**Putative elongation factor 1 beta/delta chain (A0A0K8R705) in Ixodes ricinus**

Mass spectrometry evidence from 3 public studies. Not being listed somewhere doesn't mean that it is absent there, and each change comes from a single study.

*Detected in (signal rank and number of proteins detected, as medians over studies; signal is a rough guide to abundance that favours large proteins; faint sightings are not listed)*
midgut; #390 of 820 (3 studies, 300 to 560)

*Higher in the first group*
two days of feeding vs unfed [midgut of Ixodes ricinus nymphs]: 4.8× (n=3)
fully fed vs unfed [midgut of Ixodes ricinus nymphs]: 2.2× (n=3)
3 days of feeding vs unfed [midgut of adult female Ixodes ricinus ticks]: 1.5× (n=3)
6 days after detachment vs unfed [midgut of adult female Ixodes ricinus ticks]: 1.5× (n=3)
11 days after detachment vs unfed [midgut of adult female Ixodes ricinus ticks]: 2.1× (n=3)